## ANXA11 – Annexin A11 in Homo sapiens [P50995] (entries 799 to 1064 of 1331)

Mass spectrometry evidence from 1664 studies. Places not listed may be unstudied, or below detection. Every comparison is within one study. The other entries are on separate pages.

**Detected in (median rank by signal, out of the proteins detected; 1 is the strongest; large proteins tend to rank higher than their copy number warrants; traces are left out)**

  SK-N-BE(2) cells (Homo sapiens with Human alphaherpesvirus 3)  rank 1700 of 5600 (1 study)
  VM-Cub-1 cells  rank 1100 of 2400 (1 study)
  embryoid bodies  rank 2000 of 7200 (1 study)
  oral squamous cell carcinoma tissue  rank 970 of 1700 (1 study)
  oocytes  rank 1000 of 1900 (1 study)
  placenta  rank 940 of 1600 (3 studies, 680 to 1700)
  hepatocytes  rank 1500 of 4100 (7 studies, 1200 to 2200)
  Huh7 xenograft tumor (Homo sapiens with Mus musculus)  rank 1600 of 4400 (1 study)
  SK-MEL-239 cells  rank 1600 of 4700 (1 study)
  SF188 cells  rank 1300 of 2800 (1 study)
  H9 embryonic stem cells  rank 1700 of 4600 (1 study)
  cerebellum  rank 1500 of 3700 (3 studies, 1300 to 1500)
  Huh7 cells (Homo sapiens with Zika virus)  rank 1100 of 1800 (1 study)
  lymph node perfusate  rank 970 of 1500 (1 study)
  motor cortex  rank 1400 of 3000 (1 study)
  infected red blood cells (Plasmodium falciparum with Homo sapiens)  rank 1100 of 1900 (1 study)
  Mast97 cells  rank 2400 of 8700 (1 study)
  high-grade glioma  rank 1500 of 3500 (2 studies, 1400 to 1500)
  cerebral organoids  rank 1900 of 5700 (8 studies, middle half 1700 to 2600)
  ACH-3P cells  rank 1300 of 2600 (1 study)
  BJ fibroblasts  rank 1300 of 2500 (1 study)
  temporal cortex  rank 1800 of 4800 (2 studies, 1700 to 1900)
  TIG-3 cells  rank 2100 of 6700 (1 study)
  adrenal medulla  rank 1300 of 2400 (1 study)
  iPS cells  rank 1600 of 3800 (4 studies, 1400 to 1800)
  cerebellar cortex  rank 1000 of 1500 (1 study)
  feces (microbial community with Homo sapiens)  rank 1100 of 1600 (2 studies, 96 to 2100)
  teratoma  rank 1600 of 3400 (1 study)
  SW1710 cells  rank 1400 of 2500 (1 study)
  amygdala  rank 1100 of 1700 (1 study)
  seminal vesicle  rank 1200 of 1800 (1 study)
  NLF cells  rank 1700 of 3600 (1 study)
  brain organoids (Homo sapiens with Oropouche virus)  rank 2000 of 5200 (1 study)
  telencephalic organoids  rank 2200 of 5900 (1 study)
  neural stem cells  rank 2700 of 8400 (2 studies, 2000 to 3400)
  anus  rank 1500 of 2600 (1 study)
  blood  rank 1700 of 3400 (1 study)
  SCC-25 cells  rank 1700 of 3300 (1 study)
  dorsolateral prefrontal cortex  rank 1600 of 2800 (1 study)
  HK-2 cells  rank 2000 of 4600 (2 studies, 1500 to 2500)
  Merkel cell carcinoma xenograft tumor (Homo sapiens with Mus musculus)  rank 3100 of 11000 (1 study)
  MAST109 cells  rank 2800 of 8700 (1 study)
  HCC1937 cells  rank 2000 of 4100 (1 study)
  GAMG cells  rank 2600 of 7000 (2 studies, 2300 to 2900)
  451Lu cells  rank 2000 of 4000 (1 study)
  patient-derived glioblastoma cells  rank 2100 of 4100 (1 study)
  pancreatic β-like cell spheroids  rank 1600 of 2400 (1 study)
  N/TERT-1 keratinocytes  rank 2800 of 6900 (1 study)
  NCI-H929 cells  rank 3200 of 8500 (1 study)
  BE(2)-C cells  rank 3000 of 7400 (1 study)
  diffuse intrinsic pontine glioma cells  rank 2000 of 3300 (1 study)
  HD-MB03 cells  rank 2300 of 4300 (2 studies, 1900 to 2700)
  parietal cortex  rank 2100 of 3700 (1 study)
  CHME3 cells  rank 2200 of 3800 (1 study)
  occipital cortex  rank 2200 of 3800 (1 study)
  CuFi-5 cells  rank 2100 of 3700 (1 study)
  MDA-MB-415 cells  rank 2300 of 4000 (1 study)
  OMM2.3 cells  rank 2000 of 3300 (1 study)
  differentiated neural progenitor cells  rank 2800 of 5900 (1 study)
  NBL-S cells  rank 2300 of 3900 (1 study)
  iPSC-derived neurons  rank 3100 of 6900 (3 studies, 3000 to 3200)
  temporal lobe  rank 2300 of 3800 (1 study)
  induced neurons  rank 3100 of 6700 (4 studies, 1700 to 3800)
  neural progenitor cells  rank 3300 of 7300 (3 studies, 2600 to 5000)
  pluripotent stem cells  rank 3000 of 5600 (1 study)
  Ewing sarcoma cells  rank 3500 of 7300 (1 study)
  cortical organoids  rank 2900 of 4800 (3 studies, 1000 to 3700)
  iPSC-derived dopaminergic neurons  rank 4400 of 8800 (1 study)
  iPSC-derived neural cells  rank 4500 of 8300 (1 study)
  double-positive cells  rank 4000 of 5800 (1 study)
  mammary xenograft tumor (Homo sapiens with Mus musculus)  rank 4700 of 8100 (1 study)
  iPSC-derived neuronal cells  rank 4900 of 7600 (1 study)

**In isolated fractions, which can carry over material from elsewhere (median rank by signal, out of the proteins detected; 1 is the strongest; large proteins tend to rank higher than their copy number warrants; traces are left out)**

  cerebrospinal fluid, extracellular vesicles  rank 11 of 470 (1 study)
  HUVEC, extracellular vesicles (Homo sapiens with Zika virus)  rank 17 of 660 (1 study)
  C91/PL cells, virions (Homo sapiens with Human T-lymphotropic virus 1)  rank 34 of 2100 (1 study)
  MT-2 cells, extracellular vesicles (Homo sapiens with human T-lymphotropic virus 1)  rank 23 of 570 (1 study)
  LAPC-4 cells, extracellular vesicles  rank 74 of 5600 (1 study)
  PLB-985 cells, extracellular vesicles (Homo sapiens with Aspergillus fumigatus)  rank 40 of 1500 (1 study)
  PLB-985 cells, extracellular vesicles  rank 45 of 1500 (1 study)
  COLO 205 cells, extracellular vesicles  rank 55 of 2100 (1 study)
  PC-3 cells, extracellular vesicles  rank 38 of 1000 (3 studies, 24 to 120)
  BxPC-3 cells, extracellular vesicles  rank 77 of 3600 (2 studies, 58 to 96)
  amniotic fluid, extracellular vesicles  rank 84 of 3400 (3 studies, 72 to 180)
  ARPE-19 cells, extracellular vesicles  rank 72 of 1700 (1 study)
  HT-29 cells, extracellular vesicles  rank 89 of 2300 (1 study)
  carotid atherosclerotic plaque, extracellular vesicles  rank 60 of 980 (2 studies, 56 to 63)
  SK-OV-3 cells, extracellular vesicles  rank 66 of 1200 (1 study)
  K562 cells, extracellular vesicles  rank 82 of 1700 (2 studies, 25 to 140)
  Caco-2 cells, extracellular vesicles  rank 81 of 1700 (1 study)
  lung, extracellular vesicles  rank 96 of 1800 (1 study)
  aortic valve, extracellular vesicles  rank 71 of 900 (1 study)
  neutrophils, cytosol  rank 93 of 1500 (1 study)
  appendix, lysosome-enriched fraction  rank 110 of 2100 (1 study)
  natural killer cells, extracellular vesicles  rank 65 of 700 (1 study)
  brain microvascular endothelial cells, extracellular vesicles (Homo sapiens with Escherichia coli)  rank 86 of 1200 (1 study)
  CD8+ T cells, extracellular vesicles  rank 62 of 580 (1 study)
  LNCaP cells, extracellular vesicles  rank 170 of 3800 (1 study)
  HCT116 cells, membranes  rank 170 of 3800 (1 study)
  regulatory T cells, extracellular vesicles  rank 82 of 840 (1 study)
  IMR-90 cells, soluble fraction  rank 240 of 7100 (1 study)
  stromal vascular fraction, extracellular vesicles  rank 59 of 390 (1 study)
  HIPEC cells, extracellular vesicles (Homo sapiens with Human betaherpesvirus 5)  rank 150 of 2300 (1 study)
  HEK293T cells, extracellular vesicles  rank 150 of 2300 (4 studies, 86 to 250)
  white matter, extracellular vesicles  rank 190 of 3500 (1 study)
  foreskin fibroblasts, cytoplasm  rank 260 of 5900 (1 study)
  skin, amyloid fibril extract  rank 150 of 1900 (1 study)
  seminal plasma, extracellular vesicles  rank 160 of 2200 (1 study)
  MCF7 cells, extracellular vesicles  rank 100 of 940 (3 studies, 72 to 340)
  urine, extracellular vesicles  rank 120 of 1100 (11 studies, middle half 48 to 230)
  HCT116 cells, extracellular vesicles  rank 160 of 1800 (1 study)
  CD4+ T cells, extracellular vesicles  rank 120 of 1000 (1 study)
  HIPEC cells, extracellular vesicles  rank 180 of 2200 (1 study)
  T cells, extracellular vesicles  rank 91 of 560 (1 study)
  adipocytes, extracellular vesicles  rank 120 of 920 (1 study)
  skin fibroblasts, extracellular vesicles  rank 91 of 520 (1 study)
  LoVo cells, extracellular vesicles  rank 190 of 2000 (1 study)
  SK-N-AS cells, plasma membrane  rank 280 of 4400 (1 study)
  fibroblasts, virions (human cytomegalovirus with Homo sapiens)  rank 86 of 400 (1 study)
  bronchoalveolar lavage fluid, depleted of abundant proteins  rank 180 of 1700 (1 study)
  brain, extracellular vesicles  rank 210 of 2400 (2 studies, 200 to 230)
  saliva, extracellular vesicles  rank 130 of 900 (2 studies, 130 to 140)
  786-O cells, extracellular vesicles  rank 120 of 690 (1 study)
  MCF10A cells, extracellular vesicles  rank 140 of 1000 (3 studies, 98 to 180)
  BxPC-3 cells, extracellular vesicles (Homo sapiens with Rattus norvegicus)  rank 140 of 960 (1 study)
  myoblasts, membranes  rank 260 of 3000 (1 study)
  ascites, extracellular vesicles  rank 180 of 1500 (1 study)
  SU-DHL-5 cells, chromatin  rank 280 of 3400 (1 study)
  PANC-1 cells, extracellular vesicles  rank 250 of 2500 (1 study)
  glioma cells, extracellular vesicles  rank 160 of 980 (1 study)
  MDA-MB-231 cells, extracellular vesicles  rank 210 of 1800 (7 studies, 59 to 420)
  BEAS-2B cells, cytoplasm  rank 320 of 3800 (1 study)
  Jurkat cells, extracellular vesicles  rank 280 of 3100 (2 studies, 250 to 320)
  lung, soluble fraction  rank 240 of 2300 (1 study)
  pancreatic cancer cell lines, cell surface  rank 310 of 3600 (1 study)
  metastatic melanoma tissue, extracellular vesicles  rank 410 of 6000 (1 study)
  trophectoderm stem cells, extracellular vesicles  rank 250 of 2300 (1 study)
  vascular smooth muscle cells, extracellular vesicles  rank 330 of 3900 (1 study)
  dermis, salt-extractable matrix  rank 140 of 640 (1 study)
  Expi293F cells, extracellular vesicles  rank 290 of 2900 (1 study)
  MOLM-14 cells, extracellular vesicles  rank 290 of 2800 (1 study)
  fibroblasts, cytosol (Homo sapiens with Murine respirovirus)  rank 430 of 5900 (1 study)
  bronchial epithelial cells, mucus  rank 350 of 4000 (1 study)
  HepG2 cells, mitochondria  rank 230 of 1700 (1 study)
  placenta, extracellular matrix  rank 180 of 1100 (1 study)
  MM.1S cells, cell surface  rank 300 of 2900 (1 study)
  placental mesenchymal stromal cells, extracellular vesicles  rank 170 of 880 (1 study)
  endothelial cells, extracellular vesicles  rank 190 of 1100 (1 study)
  fibroblasts, cytosol  rank 450 of 6100 (1 study)
  HEK293 cells, mitochondria  rank 410 of 4900 (4 studies, 260 to 680)
  DOK cells, migrasomes  rank 280 of 2300 (1 study)
  NCI-H358 cells in decellularized lung scaffold, extracellular matrix extract (Homo sapiens with Rattus norvegicus)  rank 320 of 3000 (1 study)
  rhabdomyosarcoma cells, membranes  rank 400 of 4500 (1 study)
  SiHa cells, cytoplasm  rank 280 of 2200 (1 study)
  aorta, heparin cation exchange peak  rank 260 of 1900 (1 study)
  MRC-5 cells, extracellular vesicles  rank 180 of 860 (2 studies, 160 to 200)
  cardiac progenitor cells, extracellular vesicles  rank 190 of 960 (2 studies, 160 to 220)
  prefrontal cortex, small extracellular vesicles  rank 140 of 510 (1 study)
  cerebral cortex, microvessels  rank 490 of 6100 (1 study)
  SW480 cells, extracellular vesicles  rank 260 of 1600 (2 studies, 170 to 340)
  aorta, whole extract  rank 220 of 1200 (1 study)
  MOLM-13 cells, mitochondria  rank 300 of 2100 (1 study)
  HEK293 cells, soluble fraction  rank 430 of 4300 (1 study)
  breast adipose tissue, extracellular vesicles  rank 320 of 2300 (1 study)
  HCT116 cells, cytoplasm  rank 360 of 2700 (1 study)
  SK-BR-3 cells, membranes  rank 340 of 2500 (1 study)
  primary NK cells, extracellular vesicles  rank 290 of 1700 (1 study)
  AGS cells, extracellular vesicles (Homo sapiens with Helicobacter pylori)  rank 280 of 1600 (1 study)
  engineered vascular tissue, ECM-enriched extract (guanidine)  rank 620 of 7800 (1 study)
  nasal epithelial cells, mucus  rank 440 of 4000 (1 study)
  PC-3 cells, membranes  rank 470 of 4600 (1 study)
  skin, soluble ECM extract  rank 180 of 700 (1 study)
  MDA-MB-231 cells, cytosol  rank 470 of 4200 (1 study)
  engineered vascular tissue, soluble extract  rank 650 of 8100 (1 study)
  N/TERT keratinocytes, cell surface  rank 390 of 2800 (1 study)
  neutrophils, neutrophil extracellular traps  rank 190 of 640 (1 study)
  breast fibroblasts, extracellular vesicles  rank 250 of 1100 (1 study)
  virions (Human betaherpesvirus 5 with Homo sapiens)  rank 360 of 2300 (2 studies, 350 to 360)
  RPMI 8226 cells, cell surface  rank 400 of 2900 (2 studies, 390 to 420)
  brain white matter, myelin  rank 510 of 4600 (1 study)
  K562 cells, NP-40-soluble fraction  rank 560 of 5400 (1 study)
  AGS cells, extracellular vesicles  rank 300 of 1400 (1 study)
  MRC-5 cells, membranes  rank 410 of 2800 (1 study)
  brain microvascular endothelial cells, extracellular vesicles  rank 370 of 2200 (2 studies, 120 to 630)
  MDA-MB-231 cells, membranes  rank 520 of 4300 (1 study)
  omentum, extracellular matrix  rank 220 of 730 (1 study)
  BJ fibroblasts, protein aggregates  rank 310 of 1500 (1 study)
  spinal cord, synaptoneurosomes  rank 600 of 5500 (1 study)
  HEK293 cells, extracellular vesicles  rank 220 of 770 (1 study)
  cerebral cortex, sarkosyl-insoluble fraction  rank 370 of 1800 (1 study)
  aorta, anion exchange late peak  rank 300 of 1200 (1 study)
  angular gyrus, sarkosyl-insoluble fraction  rank 760 of 7500 (1 study)
  monocyte-derived macrophages, culture medium  rank 270 of 930 (1 study)
  gastric mucus, mucus  rank 280 of 970 (1 study)
  iPSC-derived astrocytes, extracellular vesicles  rank 550 of 3600 (1 study)
  MIA PaCa-2 cells, membranes  rank 440 of 2300 (1 study)
  blood plasma, extracellular vesicles  rank 320 of 1200 (2 studies, 280 to 360)
  IMR-90 cells, insoluble fraction  rank 780 of 7300 (1 study)
  OMM2.5 cells, extracellular vesicles  rank 370 of 1600 (1 study)
  Jurkat cells, nucleus  rank 400 of 1900 (1 study)
  brain microvessels, microvessels  rank 370 of 1600 (1 study)
  virions (Zaire ebolavirus with Homo sapiens)  rank 530 of 3300 (1 study)
  trophectoderm stem cells, cell surface  rank 300 of 1000 (1 study)
  Caco-2 cells, membranes  rank 480 of 2600 (1 study)
  AC16 cells, extracellular vesicles  rank 430 of 2000 (1 study)
  hemodialysis filter membrane eluate, eluate  rank 310 of 1000 (1 study)
  kidney tubulointerstitium, cellular fraction  rank 430 of 2000 (1 study)
  iPSC-derived motor neurons, synaptosomes  rank 560 of 3300 (1 study)
  cerebral cortex, synaptoneurosomes  rank 710 of 5400 (1 study)
  16HBE14o- cells, microvesicles  rank 600 of 3800 (1 study)
  HCT116 cells, nucleus  rank 660 of 4100 (2 studies, 620 to 690)
  iPSC-derived astrocytes, extracellular vesicles (Homo sapiens with JC polyomavirus)  rank 630 of 3600 (1 study)
  apoptotic bodies, extracellular vesicles  rank 510 of 2200 (1 study)
  Ewing sarcoma xenograft tumors, plasma membrane (Homo sapiens with Mus musculus)  rank 460 of 1800 (1 study)
  naive pluripotent stem cells, chromatin  rank 830 of 5600 (1 study)
  RL95-2 cells, extracellular vesicles  rank 420 of 1400 (1 study)
  glomerulus, cellular fraction  rank 540 of 2300 (1 study)
  RPE1 cells, chromatin  rank 780 of 4600 (1 study)
  platelets, secretome  rank 510 of 1900 (1 study)
  MDA-MB-231 cells, nucleus  rank 800 of 4600 (1 study)
  U2OS cells, mitochondria-enriched membranes  rank 750 of 3900 (1 study)
  KM12L4a cells, culture medium  rank 630 of 2700 (1 study)
  stomach, ultrafiltrate below 10 kDa  rank 500 of 1700 (1 study)
  ASC52telo cells, extracellular vesicles  rank 740 of 3700 (1 study)
  fibroblasts, mitochondria-enriched membranes  rank 680 of 3100 (1 study)
  AMO-1 cells, cell surface  rank 580 of 2200 (1 study)
  retinal pigment epithelium, mitochondria-enriched fraction  rank 790 of 4100 (1 study)
  NCI-H358 tumoroids, extracellular matrix extract  rank 640 of 2500 (1 study)
  HEK293F cells, cytoplasm  rank 960 of 5700 (1 study)
  MDA-MB-231 cells, sheddome supernatant  rank 580 of 2100 (1 study)
  HEK293 cells, nucleoplasm  rank 750 of 3400 (1 study)
  umbilical vein endothelial cells, mitochondria (Homo sapiens with Acinetobacter baumannii)  rank 670 of 2600 (1 study)
  KG-1a cells, SMA-resistant membranes  rank 680 of 2700 (1 study)
  angular gyrus, Sarkosyl-soluble fraction  rank 840 of 4000 (1 study)
  A549 cells, late endosomes (Homo sapiens with Influenza A virus)  rank 1200 of 7200 (1 study)
  BV-173 cells, cell surface  rank 690 of 2500 (1 study)
  HEK293T cells, microsomes  rank 1100 of 6400 (1 study)
  neuroblastoma xenograft, plasma membrane  rank 950 of 4500 (1 study)
  HEK293 cells, cytosol  rank 860 of 3500 (1 study)
  pancreatic cancer cell lines, nucleus  rank 780 of 2800 (1 study)
  umbilical vein endothelial cells, mitochondria  rank 800 of 2900 (1 study)
  HEK293T cells, REEP5-positive ER membrane vesicles  rank 900 of 3700 (1 study)
  HEK293 cells, exported nanoparticle-condensate complexes  rank 750 of 2500 (1 study)
  fibroblasts, organelles  rank 1300 of 6700 (1 study)
  fibroblasts, organelles (Homo sapiens with Murine respirovirus)  rank 1400 of 6700 (1 study)
  K562 cells, mitochondria  rank 940 of 3100 (1 study)
  SW480 cells, culture medium  rank 1200 of 5100 (1 study)
  16HBE14o- cells, microvesicles (Homo sapiens with Mycobacteroides abscessus)  rank 1200 of 4500 (1 study)
  Huh7 cells, cytoplasm  rank 1300 of 5700 (1 study)
  BEAS-2B cells, nucleus  rank 1100 of 3600 (1 study)
  colorectal cancer cell lines, culture medium  rank 1200 of 4100 (1 study)
  A549 cells, early endosomes (Homo sapiens with Influenza A virus)  rank 1700 of 7400 (1 study)
  iPSC-derived cardiac fibroblast matrix, decellularized extracellular matrix  rank 1500 of 5700 (1 study)
  BLaER1 cells, chromatin  rank 1400 of 4800 (1 study)
  glioblastoma cells, mitochondria-associated membranes  rank 2000 of 7500 (1 study)

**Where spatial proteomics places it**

  cytosol  U2OS cells, HFFF2 cells, HEK293 cells, SGBS adipocytes, SGBS preadipocytes, THP-1 cells, HaCaT cells, iPSC-CMs, A549 cells
  dense cytosol  MRC-5 cells, fibroblasts
  cytoplasm  MRC-5 cells, fibroblasts

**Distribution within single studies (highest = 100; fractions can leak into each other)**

  biliary tract cancer cell lines 100, pleura cancer cell lines 79, kidney cancer cell lines 73, large intestine cancer cell lines 72, down to soft tissue cancer cell lines 33
  HBMEC/ciB cells plasma membrane 100, hCMEC/D3 cells plasma membrane 67, HBMEC/ciB cells crude membranes 64, hCMEC/D3 cells crude membranes 49
  SK-BR-3 cells 100, BT-549 cells 86, HCC70 cells 83, HCC1187 cells 81, down to LCC2 cells 55
  HCC2157 cells 100, BT-549 cells 86, SUM185PE cells 74, HCC1937 cells 71, down to MDA-MB-453 cells 33
  Kupffer cells 100, hepatic stellate cells 65, liver sinusoidal endothelial cells 27, hepatocytes 18
  foreskin fibroblasts 100, induced pluripotent stem cells 26, embryoid bodies 22
  HT-29 cells 100, RKO cells 36, induced pluripotent stem cells 31
  foreskin fibroblasts 100, embryoid bodies 47, embryonic stem cells 41
  foreskin fibroblasts 100, embryoid bodies 87, embryonic stem cells 44